## Plasma membrane ATPase (PMA1_0) in Zea mays [A0A3L6E5Y7]

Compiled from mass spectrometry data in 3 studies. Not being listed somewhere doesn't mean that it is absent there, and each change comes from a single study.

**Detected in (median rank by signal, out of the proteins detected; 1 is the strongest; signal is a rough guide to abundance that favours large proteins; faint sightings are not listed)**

- root	#470 of 3100 (2 studies, 220 to 720)
- leaf	#490 of 1200 (1 study)

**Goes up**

- live vs autoclaved Andropogon inoculum, both under ambient moisture, in roots of greenhouse-grown maize plants inoculated with Andropogon virginicus soil rhizobiota: 1.5× (n=3)

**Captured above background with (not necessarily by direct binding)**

- BAM1D-TurboID pull-down vs non-transgenic pull-down, in streptavidin pull-downs from shoot apices of maize plants treated with biotin vs streptavidin pull-downs from shoot apices of maize non-transgenic plants treated with biotin: 5.8× (n=3)